# NIPBL, Nipped-B protein in Chlorocebus sabaeus

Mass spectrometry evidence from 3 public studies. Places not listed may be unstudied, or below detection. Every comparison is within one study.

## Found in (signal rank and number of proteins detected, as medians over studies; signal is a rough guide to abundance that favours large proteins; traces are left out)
  COS-7 cells | rank 2300 of 7900 (1 study)
  Vero E6 cells (Chlorocebus sabaeus with Severe acute respiratory syndrome coronavirus 2) | rank 2300 of 5200 (2 studies, 1800 to 2700)
  Vero E6 cells | rank 2300 of 5100 (2 studies, 1900 to 2700)